**TG 36:0**

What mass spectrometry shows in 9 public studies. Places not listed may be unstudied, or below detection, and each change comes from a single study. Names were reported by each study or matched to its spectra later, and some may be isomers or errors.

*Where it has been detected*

  blood plasma (Homo sapiens); 2 studies
  cerebellum (Mus musculus); 2 studies
  hypothalamus (Mus musculus); 2 studies
  pons (Mus musculus); 2 studies
  thalamus (Mus musculus); 2 studies
  subcutaneous adipose tissue (Homo sapiens); 1 study
  visceral adipose tissue (Homo sapiens); 1 study
  aortic valve (Homo sapiens); 1 study
  basal ganglia (Mus musculus); 1 study
  cerebral cortex (Mus musculus); 1 study
  hippocampus (Mus musculus); 1 study
  medulla (Mus musculus); 1 study
  midbrain (Mus musculus); 1 study
  olfactory bulb (Mus musculus); 1 study
  liver (Mus musculus); 1 study
  blood serum (Rattus norvegicus); 1 study

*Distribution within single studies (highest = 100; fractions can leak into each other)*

  Mus musculus: pons 100, medulla 96, cerebellum 95, thalamus 92, down to olfactory bulb 2

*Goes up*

  plasma of female mice with experimental autoimmune encephalomyelitis; lauric acid-rich diet vs normal chow, both with vehicle: 5600-fold (n=9)